# Atp2b3, Plasma membrane calcium-transporting ATPase 3 in Rattus norvegicus [Q64568]

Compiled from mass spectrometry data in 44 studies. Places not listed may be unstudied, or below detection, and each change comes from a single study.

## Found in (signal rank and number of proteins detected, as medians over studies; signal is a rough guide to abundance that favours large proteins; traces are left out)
- cerebellum molecular layer	no. 200 of 5100 (1 study)
- hippocampus	no. 340 of 4000 (11 studies, middle half 270 to 490)
- medial prefrontal cortex	no. 420 of 4500 (1 study)
- cerebellar white matter	no. 440 of 4900 (1 study)
- neocortex	no. 380 of 3300 (1 study)
- medial amygdala	no. 450 of 4500 (1 study)
- nucleus accumbens	no. 600 of 5900 (2 studies, 380 to 820)
- cerebral cortex	no. 500 of 3900 (1 study)
- frontal cortex	no. 640 of 5800 (2 studies, 620 to 660)
- INS-1E cells	no. 1100 of 10000 (1 study)
- lateral septum	no. 670 of 3800 (1 study)
- spinal dorsal horn	no. 480 of 1700 (1 study)
- spinal cord	no. 1100 of 5500 (4 studies, 580 to 1200)
- brain	no. 900 of 3000 (8 studies, middle half 480 to 1100)
- cortical neurons	no. 1600 of 4700 (1 study)
- lung	no. 1600 of 2700 (1 study)
- neurointermediate lobe of pituitary	no. 2900 of 7400 (2 studies, 2500 to 3200)
- trigeminal ganglion	no. 2400 of 4800 (1 study)
- INS-1 cells	no. 2800 of 5000 (1 study)
- cultured neuronal cells	no. 4000 of 6300 (1 study)

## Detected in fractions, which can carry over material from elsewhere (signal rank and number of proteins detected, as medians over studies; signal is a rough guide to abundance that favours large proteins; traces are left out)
- hippocampus, synaptoneurosomes	no. 120 of 3800 (1 study)
- prefrontal cortex, synaptosomes	no. 190 of 1800 (1 study)
- frontal cortex, synaptosomes	no. 380 of 6700 (1 study)
- hippocampus, synaptosomes	no. 220 of 2100 (1 study)
- INS-1E cells, nucleus	no. 710 of 9300 (1 study)
- INS-1E cells, membranes	no. 810 of 9300 (1 study)
- cultured neurons, membranes	no. 420 of 2300 (1 study)
- striatum, membranes	no. 500 of 2400 (1 study)

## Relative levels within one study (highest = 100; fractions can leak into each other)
- brain 100, lung 10
- fractions of INS-1E cells: nucleus 100, membranes 53, whole 39, cytoplasm 3

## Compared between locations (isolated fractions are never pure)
- Rattus norvegicus brain | synaptic vesicle fraction vs synaptosome fraction | 3.3-fold lower (n=3)
- Rattus norvegicus | brain vs liver | quantified only in brain (n=3)
- Rattus norvegicus INS-1E cells | cytoplasm vs total lysate | 16-fold lower (n=3)
- Rattus norvegicus INS-1E cells | nucleus vs total lysate | 2.4-fold higher (n=3)
- Rattus norvegicus | liver vs brain | quantified only in brain (n=8, technical repeats)